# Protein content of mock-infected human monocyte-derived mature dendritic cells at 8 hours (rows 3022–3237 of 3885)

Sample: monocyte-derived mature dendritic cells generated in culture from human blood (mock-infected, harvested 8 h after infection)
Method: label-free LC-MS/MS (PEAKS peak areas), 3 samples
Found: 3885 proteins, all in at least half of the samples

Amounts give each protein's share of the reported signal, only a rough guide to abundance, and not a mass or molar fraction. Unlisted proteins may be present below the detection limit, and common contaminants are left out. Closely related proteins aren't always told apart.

| rank | gene | accession | protein | share (ppm) | detected in |
| --- | --- | --- | --- | --- | --- |
| 3022 | TNKS1BP1 | Q9C0C2 | 182 kDa tankyrase-1-binding protein | 13 | 3/3 |
| 3023 | FAM210A | K7EK00 | Protein FAM210A | 13 | 3/3 |
| 3024 | MRPS30 | Q9NP92 | Large ribosomal subunit protein mL65 | 13 | 3/3 |
| 3025 | TMEM192 | Q8IY95 | Transmembrane protein 192 | 13 | 3/3 |
| 3026 | MRPL54 | Q6P161 | Large ribosomal subunit protein mL54 | 13 | 3/3 |
| 3027 | MRPL45 | A0A087X2D5 | 39S ribosomal protein L45 mitochondrial | 13 | 3/3 |
| 3028 | BPNT2 | Q9NX62 | Golgi-resident adenosine 3',5'-bisphosphate 3'-phosphatase | 13 | 3/3 |
| 3029 | NUDT4 | Q9NZJ9 | Diphosphoinositol polyphosphate phosphohydrolase 2 | 13 | 3/3 |
| 3030 | PIGS | Q96S52 | GPI-anchor transamidase component PIGS | 13 | 3/3 |
| 3031 | CRAT | P43155 | Carnitine O-acetyltransferase | 13 | 3/3 |
| 3032 | THOC6 | Q86W42 | THO complex subunit 6 | 13 | 3/3 |
| 3033 | YLPM1 | P49750 | YLP motif-containing protein 1 | 13 | 3/3 |
| 3034 | ANKHD1 | Q8IWZ3 | Ankyrin repeat and KH domain-containing protein 1 | 13 | 3/3 |
| 3035 | CDK7 | D6R9G1 | Cyclin-dependent kinase 7 | 13 | 2/3 |
| 3036 | TNFAIP8L2 | Q6P589 | Tumor necrosis factor alpha-induced protein 8-like protein 2 | 13 | 2/3 |
| 3037 | MACF1 | H3BQK9 | Microtubule-actin cross-linking factor 1 isoforms 1/2/3/5 | 13 | 3/3 |
| 3038 | XPO4 | F2Z2X4 | Exportin-4 | 13 | 3/3 |
| 3039 | SCRN2 | Q96FV2 | Secernin-2 | 13 | 3/3 |
| 3040 | CD99L2 | Q8TCZ2 | CD99 antigen-like protein 2 | 13 | 3/3 |
| 3041 | P2RX4 | F6SFZ6 | P2X purinoceptor 4 | 13 | 3/3 |
| 3042 | SAP18 | H7BZW6 | Histone deacetylase complex subunit SAP18 | 13 | 2/3 |
| 3043 | ATXN10 | Q9UBB4 | Ataxin-10 | 13 | 3/3 |
| 3044 | TMEM55A | E5RIY0 | Type 2 phosphatidylinositol 4 5-bisphosphate 4-phosphatase | 13 | 3/3 |
| 3045 | ZFYVE16 | Q7Z3T8 | Zinc finger FYVE domain-containing protein 16 | 13 | 3/3 |
| 3046 | NDUFAF2 | Q8N183 | NADH dehydrogenase [ubiquinone] 1 alpha subcomplex assembly factor 2 | 13 | 3/3 |
| 3047 | MRPL11 | Q9Y3B7 | Large ribosomal subunit protein uL11m | 13 | 3/3 |
| 3048 | SBF1 | O95248 | Myotubularin-related protein 5 | 13 | 3/3 |
| 3049 | ATXN2 | Q99700 | Ataxin-2 | 13 | 3/3 |
| 3050 | NUDT3 | O95989 | Diphosphoinositol polyphosphate phosphohydrolase 1 | 13 | 3/3 |
| 3051 | TRNT1 | Q96Q11 | CCA tRNA nucleotidyltransferase 1, mitochondrial | 13 | 3/3 |
| 3052 | GPHN | H0YJ30 | Gephyrin | 13 | 3/3 |
| 3053 | BAG2 | O95816 | BAG family molecular chaperone regulator 2 | 13 | 2/3 |
| 3054 | DYNLT3 | A6NGJ0 | Dynein light chain Tctex-type 3 | 13 | 2/3 |
| 3055 | hCG_1984214 | I3L0E3 | HCG1984214 isoform CRA_a | 13 | 3/3 |
| 3056 | SMCR8 | Q8TEV9 | Guanine nucleotide exchange protein SMCR8 | 13 | 3/3 |
| 3057 | ZFR | Q96KR1 | Zinc finger RNA-binding protein | 13 | 3/3 |
| 3058 | EPB41 | Q4VB86 | EPB41 protein | 13 | 3/3 |
| 3059 | NTMT1 | Q9BV86 | N-terminal Xaa-Pro-Lys N-methyltransferase 1 | 12 | 3/3 |
| 3060 | SIPA1 | Q96FS4 | Signal-induced proliferation-associated protein 1 | 12 | 2/3 |
| 3061 | MKRN1 | Q9UHC7 | E3 ubiquitin-protein ligase makorin-1 | 12 | 3/3 |
| 3062 | TRIM4 | Q9C037 | E3 ubiquitin-protein ligase TRIM4 | 12 | 3/3 |
| 3063 | OSBPL11 | Q9BXB4 | Oxysterol-binding protein-related protein 11 | 12 | 3/3 |
| 3064 | IWS1 | Q96ST2 | Protein IWS1 homolog | 12 | 3/3 |
| 3065 | CD33 | P20138 | Myeloid cell surface antigen CD33 | 12 | 3/3 |
| 3066 | SLC25A19 | Q9HC21 | Mitochondrial thiamine pyrophosphate carrier | 12 | 3/3 |
| 3067 | UBQLN4 | Q9NRR5 | Ubiquilin-4 | 12 | 3/3 |
| 3068 | MPI | P34949 | Mannose-6-phosphate isomerase | 12 | 3/3 |
| 3069 | CD2BP2 | O95400 | CD2 antigen cytoplasmic tail-binding protein 2 | 12 | 3/3 |
| 3070 | RAF1 | P04049 | RAF proto-oncogene serine/threonine-protein kinase | 12 | 3/3 |
| 3071 | HEATR3 | Q7Z4Q2 | HEAT repeat-containing protein 3 | 12 | 3/3 |
| 3072 | FCGRT | P55899 | IgG receptor FcRn large subunit p51 | 12 | 3/3 |
| 3073 | DDB2 | Q92466 | DNA damage-binding protein 2 | 12 | 3/3 |
| 3074 | BOLA2 | A0A087WZT3 | BolA-like protein 2 | 12 | 2/3 |
| 3075 | MBD1 | A0A0A0MS90 | Methyl-CpG-binding domain protein 1 | 12 | 3/3 |
| 3076 | MRPL1 | Q9BYD6 | Large ribosomal subunit protein uL1m | 12 | 3/3 |
| 3077 | TAPT1 | Q6NXT6 | Transmembrane anterior posterior transformation protein 1 homolog | 12 | 3/3 |
| 3078 | STAMBP | O95630 | STAM-binding protein | 12 | 3/3 |
| 3079 | PI4KA | P42356 | Phosphatidylinositol 4-kinase alpha | 12 | 3/3 |
| 3080 | ZC3H4 | Q9UPT8 | Zinc finger CCCH domain-containing protein 4 | 12 | 3/3 |
| 3081 | VIPAS39 | Q9H9C1 | Spermatogenesis-defective protein 39 homolog | 12 | 3/3 |
| 3082 | DCAF7 | P61962 | DDB1- and CUL4-associated factor 7 | 12 | 3/3 |
| 3083 | H2AC20 | Q16777 | Histone H2A type 2-C | 12 | 2/3 |
| 3084 | FDXR | A0A0C4DFN8 | NADPH:adrenodoxin oxidoreductase mitochondrial | 12 | 3/3 |
| 3085 | RMDN2 | Q96LZ7 | Regulator of microtubule dynamics protein 2 | 12 | 2/3 |
| 3086 | TLR8 | Q9NR97 | Toll-like receptor 8 | 12 | 3/3 |
| 3087 | H0Y626 | H0Y626 | RING-type E3 ubiquitin transferase | 12 | 3/3 |
| 3088 | PPP1R10 | Q96QC0 | Serine/threonine-protein phosphatase 1 regulatory subunit 10 | 12 | 3/3 |
| 3089 | ECE1 | B4DKB2 | Endothelin-converting enzyme 1 | 12 | 3/3 |
| 3090 | TTC39A | D3DQ30 | HCG40295 isoform CRA_d | 12 | 3/3 |
| 3091 | CTNNBL1 | Q8WYA6 | Beta-catenin-like protein 1 | 12 | 3/3 |
| 3092 | PLXND1 | Q9Y4D7 | Plexin-D1 | 12 | 3/3 |
| 3093 | TCP11L1 | Q9NUJ3 | T-complex protein 11-like protein 1 | 12 | 3/3 |
| 3094 | ATL2 | Q8NHH9 | Atlastin-2 | 12 | 3/3 |
| 3095 | NBAS | A2RRP1 | NBAS subunit of NRZ tethering complex | 12 | 3/3 |
| 3096 | TMEM214 | Q6NUQ4 | Transmembrane protein 214 | 12 | 3/3 |
| 3097 | SNX29 | Q8TEQ0 | Sorting nexin-29 | 12 | 3/3 |
| 3098 | AFDN | J3KN01 | Afadin | 12 | 2/3 |
| 3099 | BET1 | H7C1N3 | BET1 homolog | 12 | 2/3 |
| 3100 | NAAA | Q02083 | N-acylethanolamine-hydrolyzing acid amidase | 12 | 3/3 |
| 3101 | NDUFA6 | P56556 | NADH dehydrogenase [ubiquinone] 1 alpha subcomplex subunit 6 | 12 | 2/3 |
| 3102 | OSBPL3 | Q9H4L5 | Oxysterol-binding protein-related protein 3 | 12 | 3/3 |
| 3103 | DMXL1 | F5H269 | DmX-like protein 1 | 12 | 2/3 |
| 3104 | RBM22 | Q9NW64 | Pre-mRNA-splicing factor RBM22 | 12 | 2/3 |
| 3105 | BECN1 | Q14457 | Beclin-1 | 12 | 2/3 |
| 3106 | TRAPPC6B | Q86SZ2 | Trafficking protein particle complex subunit 6B | 12 | 2/3 |
| 3107 | SHMT1 | P34896 | Serine hydroxymethyltransferase, cytosolic | 12 | 3/3 |
| 3108 | RBM10 | P98175 | RNA-binding protein 10 | 12 | 3/3 |
| 3109 | HYPK | Q9NX55 | Huntingtin-interacting protein K | 12 | 3/3 |
| 3110 | PSTPIP1 | O43586 | Proline-serine-threonine phosphatase-interacting protein 1 | 11 | 3/3 |
| 3111 | RUNX1 | Q01196 | Runt-related transcription factor 1 | 11 | 3/3 |
| 3112 | POLR2G | P62487 | DNA-directed RNA polymerase II subunit RPB7 | 11 | 3/3 |
| 3113 | EXOC8 | Q8IYI6 | Exocyst complex component 8 | 11 | 3/3 |
| 3114 | USP11 | P51784 | Ubiquitin carboxyl-terminal hydrolase 11 | 11 | 3/3 |
| 3115 | HMBS | F5GY90 | Porphobilinogen deaminase | 11 | 3/3 |
| 3116 | CNOT7 | Q9UIV1 | CCR4-NOT transcription complex subunit 7 | 11 | 3/3 |
| 3117 | PIK3AP1 | Q6ZUJ8 | Phosphoinositide 3-kinase adapter protein 1 | 11 | 3/3 |
| 3118 | ACY1 | A0A1B0GU86 | Aminoacylase | 11 | 3/3 |
| 3119 | STARD3 | J3QLM1 | StAR-related lipid transfer protein 3 | 11 | 3/3 |
| 3120 | A0A1B0GVI7 | A0A1B0GVI7 | Aryl hydrocarbon receptor | 11 | 3/3 |
| 3121 | STAG2 | Q8N3U4 | Cohesin subunit SA-2 | 11 | 2/3 |
| 3122 | LCMT1 | Q9UIC8 | Leucine carboxyl methyltransferase 1 | 11 | 3/3 |
| 3123 | MICOS13 | Q5XKP0 | MICOS complex subunit MIC13 | 11 | 2/3 |
| 3124 | TLE1 | Q04724 | Transducin-like enhancer protein 1 | 11 | 3/3 |
| 3125 | DMXL2 | Q8TDJ6 | DmX-like protein 2 | 11 | 3/3 |
| 3126 | CCDC28B | Q9BUN5 | Coiled-coil domain-containing protein 28B | 11 | 3/3 |
| 3127 | PPIH | O43447 | Peptidyl-prolyl cis-trans isomerase H | 11 | 3/3 |
| 3128 | PLEKHA5 | A0JP02 | PLEKHA5 protein | 11 | 3/3 |
| 3129 | PLA2G4A | P47712 | Cytosolic phospholipase A2 | 11 | 3/3 |
| 3130 | ASNS | P08243 | Asparagine synthetase [glutamine-hydrolyzing] | 11 | 3/3 |
| 3131 | PHKB | Q93100 | Phosphorylase b kinase regulatory subunit beta | 11 | 3/3 |
| 3132 | GALNT1 | Q10472 | Polypeptide N-acetylgalactosaminyltransferase 1 | 11 | 3/3 |
| 3133 | YPEL5 | P62699 | Protein yippee-like 5 | 11 | 3/3 |
| 3134 | RDH14 | Q9HBH5 | Retinol dehydrogenase 14 | 11 | 3/3 |
| 3135 | BDH1 | Q02338 | D-beta-hydroxybutyrate dehydrogenase, mitochondrial | 11 | 3/3 |
| 3136 | PRCC | Q92733 | Proline-rich protein PRCC | 11 | 3/3 |
| 3137 | ARFRP1 | Q13795 | ADP-ribosylation factor-related protein 1 | 11 | 3/3 |
| 3138 | CARD9 | Q9H257 | Caspase recruitment domain-containing protein 9 | 11 | 3/3 |
| 3139 | MRPL24 | Q96A35 | Large ribosomal subunit protein uL24m | 11 | 3/3 |
| 3140 | USP25 | Q9UHP3 | Ubiquitin carboxyl-terminal hydrolase 25 | 11 | 3/3 |
| 3141 | H2BC26 | Q8N257 | Histone H2B type 3-B | 11 | 3/3 |
| 3142 | NRP1 | E9PEP6 | Neuropilin | 11 | 3/3 |
| 3143 | PTDSS1 | P48651 | Phosphatidylserine synthase 1 | 11 | 3/3 |
| 3144 | ABCB8 | Q9NUT2 | Mitochondrial potassium channel ATP-binding subunit | 11 | 2/3 |
| 3145 | NOTCH2 | Q04721 | Neurogenic locus notch homolog protein 2 | 11 | 3/3 |
| 3146 | RTF1 | Q92541 | RNA polymerase-associated protein RTF1 homolog | 11 | 3/3 |
| 3147 | GSDME | O60443 | Gasdermin-E | 11 | 2/3 |
| 3148 | RANBP9 | Q96S59 | Ran-binding protein 9 | 11 | 3/3 |
| 3149 | YARS2 | Q9Y2Z4 | Tyrosine--tRNA ligase, mitochondrial | 11 | 2/3 |
| 3150 | RGS19 | P49795 | Regulator of G-protein signaling 19 | 11 | 3/3 |
| 3151 | THOC2 | A0A0C4DG98 | THO complex subunit 2 | 11 | 3/3 |
| 3152 | TOR4A | Q9NXH8 | Torsin-4A | 11 | 3/3 |
| 3153 | PTCD3 | Q96EY7 | Small ribosomal subunit protein mS39 | 11 | 3/3 |
| 3154 | RABEP1 | Q15276 | Rab GTPase-binding effector protein 1 | 11 | 3/3 |
| 3155 | DEF6 | Q9H4E7 | Differentially expressed in FDCP 6 homolog | 11 | 3/3 |
| 3156 | MRPL14 | Q6P1L8 | Large ribosomal subunit protein uL14m | 11 | 3/3 |
| 3157 | MON1B | Q7L1V2 | Vacuolar fusion protein MON1 homolog B | 11 | 3/3 |
| 3158 | SNW1 | Q13573 | SNW domain-containing protein 1 | 11 | 2/3 |
| 3159 | KCMF1 | Q9P0J7 | E3 ubiquitin-protein ligase KCMF1 | 11 | 3/3 |
| 3160 | NXF1 | Q9UBU9 | Nuclear RNA export factor 1 | 11 | 3/3 |
| 3161 | CLEC16A | Q2KHT3 | Protein CLEC16A | 11 | 3/3 |
| 3162 | LARP4B | Q92615 | La-related protein 4B | 11 | 3/3 |
| 3163 | DHX38 | Q92620 | Pre-mRNA-splicing factor ATP-dependent RNA helicase PRP16 | 10 | 3/3 |
| 3164 | PHACTR2 | J3KP75 | Phosphatase and actin regulator | 10 | 3/3 |
| 3165 | SNX18 | Q96RF0 | Sorting nexin-18 | 10 | 2/3 |
| 3166 | GUK1 | B1ANG9 | Guanylate kinase | 10 | 3/3 |
| 3167 | PPP4R1 | Q8TF05 | Serine/threonine-protein phosphatase 4 regulatory subunit 1 | 10 | 2/3 |
| 3168 | CLCN5 | P51795 | H(+)/Cl(-) exchange transporter 5 | 10 | 3/3 |
| 3169 | NOP2 | P46087 | 28S rRNA (cytosine(4447)-C(5))-methyltransferase | 10 | 3/3 |
| 3170 | DCUN1D3 | Q8IWE4 | DCN1-like protein 3 | 10 | 3/3 |
| 3171 | RTF2 | Q9BY42 | Replication termination factor 2 | 10 | 3/3 |
| 3172 | CDC27 | P30260 | Cell division cycle protein 27 homolog | 10 | 3/3 |
| 3173 | EXOC2 | Q96KP1 | Exocyst complex component 2 | 10 | 3/3 |
| 3174 | ERC1 | G8JLD3 | ELKS/Rab6-interacting/CAST family member 1 | 10 | 2/3 |
| 3175 | SLC1A5 | Q15758 | Neutral amino acid transporter B(0) | 10 | 3/3 |
| 3176 | PDLIM2 | Q96JY6 | PDZ and LIM domain protein 2 | 10 | 3/3 |
| 3177 | CTR9 | Q6PD62 | RNA polymerase-associated protein CTR9 homolog | 10 | 2/3 |
| 3178 | CLTCL1 | P53675 | Clathrin heavy chain 2 | 10 | 3/3 |
| 3179 | PSMG4 | Q5JS54 | Proteasome assembly chaperone 4 | 10 | 2/3 |
| 3180 | OAS3 | Q9Y6K5 | 2'-5'-oligoadenylate synthase 3 | 10 | 3/3 |
| 3181 | PNKP | M0R3C8 | Bifunctional polynucleotide phosphatase/kinase | 10 | 3/3 |
| 3182 | CRTAP | C9JP16 | Cartilage-associated protein | 10 | 3/3 |
| 3183 | HAVCR2 | Q8TDQ0 | Hepatitis A virus cellular receptor 2 | 10 | 3/3 |
| 3184 | EXOC4 | Q96A65 | Exocyst complex component 4 | 10 | 3/3 |
| 3185 | TNFRSF1B | P20333 | Tumor necrosis factor receptor superfamily member 1B | 10 | 3/3 |
| 3186 | SMCHD1 | A6NHR9 | Structural maintenance of chromosomes flexible hinge domain-containing protein 1 | 10 | 3/3 |
| 3187 | ZDHHC13 | Q8IUH4 | Palmitoyltransferase ZDHHC13 | 10 | 3/3 |
| 3188 | PFKM | P08237 | ATP-dependent 6-phosphofructokinase, muscle type | 10 | 2/3 |
| 3189 | GPCPD1 | Q9NPB8 | Glycerophosphocholine phosphodiesterase GPCPD1 | 10 | 3/3 |
| 3190 | UQCC2 | Q9BRT2 | Ubiquinol-cytochrome c reductase complex assembly factor 2 | 10 | 3/3 |
| 3191 | THOC1 | A0A087WWS1 | THO complex subunit 1 | 10 | 3/3 |
| 3192 | LARS2 | E9PHM2 | Probable leucine--tRNA ligase mitochondrial | 10 | 3/3 |
| 3193 | INTS3 | Q68E01 | Integrator complex subunit 3 | 9.9 | 2/3 |
| 3194 | SPRYD4 | Q8WW59 | SPRY domain-containing protein 4 | 9.9 | 3/3 |
| 3195 | FAS | P25445 | Tumor necrosis factor receptor superfamily member 6 | 9.9 | 3/3 |
| 3196 | SCLY | A0A0A0MQU4 | Selenocysteine lyase | 9.9 | 3/3 |
| 3197 | ATXN3 | P54252 | Ataxin-3 | 9.9 | 2/3 |
| 3198 | PTPN9 | A0A0A0MR09 | Tyrosine-protein phosphatase non-receptor type 9 | 9.9 | 3/3 |
| 3199 | MAPKAPK2 | P49137 | MAP kinase-activated protein kinase 2 | 9.9 | 3/3 |
| 3200 | MAN1B1 | Q9UKM7 | Endoplasmic reticulum mannosyl-oligosaccharide 1,2-alpha-mannosidase | 9.8 | 3/3 |
| 3201 | EXOSC9 | D6RIY6 | Exosome complex component RRP45 | 9.8 | 3/3 |
| 3202 | NUP188 | Q5SRE5 | Nucleoporin NUP188 | 9.8 | 3/3 |
| 3203 | NAIP | A0A0G2JNC7 | Baculoviral IAP repeat-containing protein 1 | 9.8 | 3/3 |
| 3204 | STX16 | O14662 | Syntaxin-16 | 9.8 | 3/3 |
| 3205 | MAPK9 | P45984 | Mitogen-activated protein kinase 9 | 9.8 | 3/3 |
| 3206 | EIF1AD | E9PLI6 | Probable RNA-binding protein EIF1AD | 9.8 | 2/3 |
| 3207 | COG1 | Q8WTW3 | Conserved oligomeric Golgi complex subunit 1 | 9.7 | 3/3 |
| 3208 | PIPSL | A2A3N6 | Putative PIP5K1A and PSMD4-like protein | 9.7 | 3/3 |
| 3209 | BLTP3B | A0JNW5 | Bridge-like lipid transfer protein family member 3B | 9.7 | 3/3 |
| 3210 | SYVN1 | Q86TM6 | E3 ubiquitin-protein ligase synoviolin | 9.7 | 3/3 |
| 3211 | MLST8 | A0A0A0MR05 | Target of rapamycin complex subunit LST8 | 9.7 | 3/3 |
| 3212 | POLDIP2 | Q9Y2S7 | Polymerase delta-interacting protein 2 | 9.7 | 3/3 |
| 3213 | CBFB | Q13951 | Core-binding factor subunit beta | 9.6 | 3/3 |
| 3214 | TRIM56 | Q9BRZ2 | E3 ubiquitin-protein ligase TRIM56 | 9.6 | 3/3 |
| 3215 | TNFAIP3 | P21580 | Tumor necrosis factor alpha-induced protein 3 | 9.6 | 3/3 |
| 3216 | GTF2E2 | P29084 | Transcription initiation factor IIE subunit beta | 9.6 | 3/3 |
| 3217 | ARHGEF18 | Q6ZSZ5 | Rho guanine nucleotide exchange factor 18 | 9.6 | 3/3 |
| 3218 | FADS2 | O95864 | Acyl-CoA 6-desaturase | 9.5 | 3/3 |
| 3219 | TLE3 | H0YNT2 | Transducin-like enhancer protein 3 | 9.5 | 3/3 |
| 3220 | ERI3 | H0Y4B0 | ERI1 exoribonuclease 3 | 9.5 | 3/3 |
| 3221 | ACOT8 | H7C5A7 | Acyl-coenzyme A thioesterase 8 | 9.5 | 2/3 |
| 3222 | PCLO | Q9Y6V0 | Protein piccolo | 9.5 | 3/3 |
| 3223 | MRPS23 | Q9Y3D9 | Small ribosomal subunit protein mS23 | 9.5 | 3/3 |
| 3224 | PDP1 | Q9P0J1 | [Pyruvate dehydrogenase [acetyl-transferring]]-phosphatase 1, mitochondrial | 9.5 | 3/3 |
| 3225 | AFTPH | Q6ULP2 | Aftiphilin | 9.5 | 3/3 |
| 3226 | LRRC57 | H3BSW0 | Leucine-rich repeat-containing protein 57 | 9.5 | 3/3 |
| 3227 | ASPSCR1 | Q9BZE9 | Tether containing UBX domain for GLUT4 | 9.4 | 3/3 |
| 3228 | PRAG1 | Q86YV5 | Inactive tyrosine-protein kinase PRAG1 | 9.4 | 3/3 |
| 3229 | GMDS | O60547 | GDP-mannose 4,6 dehydratase | 9.4 | 3/3 |
| 3230 | STX3 | A0A0J9YW33 | Syntaxin-3 | 9.3 | 3/3 |
| 3231 | EXOSC10 | Q01780 | Exosome complex component 10 | 9.3 | 3/3 |
| 3232 | GEMIN5 | Q8TEQ6 | Gem-associated protein 5 | 9.3 | 3/3 |
| 3233 | GGA3 | Q9NZ52 | ADP-ribosylation factor-binding protein GGA3 | 9.3 | 3/3 |
| 3234 | CLIP2 | Q9UDT6 | CAP-Gly domain-containing linker protein 2 | 9.2 | 3/3 |
| 3235 | IQSEC2 | Q5JU85 | IQ motif and SEC7 domain-containing protein 2 | 9.2 | 2/3 |
| 3236 | AAK1 | Q2M2I8 | AP2-associated protein kinase 1 | 9.2 | 3/3 |
| 3237 | ARMC1 | Q9NVT9 | Armadillo repeat-containing protein 1 | 9.2 | 2/3 |